Title: Bacillus subtilis Probable GTP-binding protein EngB (engB)

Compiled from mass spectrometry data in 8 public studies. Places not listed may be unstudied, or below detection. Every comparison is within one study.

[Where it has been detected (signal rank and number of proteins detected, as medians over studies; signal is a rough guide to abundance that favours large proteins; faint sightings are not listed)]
• cultured cells | rank 390 of 1700 (6 studies, 330 to 920)
• pellicle biofilm | rank 560 of 2500 (1 study)
• spores | rank 560 of 1300 (1 study)

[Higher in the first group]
• spores of Bacillus subtilis strain PS533 | moderate high-pressure superdormant spores vs initial dormant spores | 1.7-fold (n=4)

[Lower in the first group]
• Bacillus subtilis 168 cells grown in LB | transition phase vs late exponential phase, wild type | 1.6-fold (n=4)
• Bacillus subtilis 168 cells grown in LB | transition phase vs late exponential phase, ymcA deletion | 1.7-fold (n=4)
• pellicle biofilm of Bacillus subtilis NCIB 3610 | 20 h vs 8 h of biofilm growth | 1.8-fold (n=3)
• pellicle biofilm of Bacillus subtilis NCIB 3610 | 32 h vs 8 h of biofilm growth | 2.1-fold (n=3)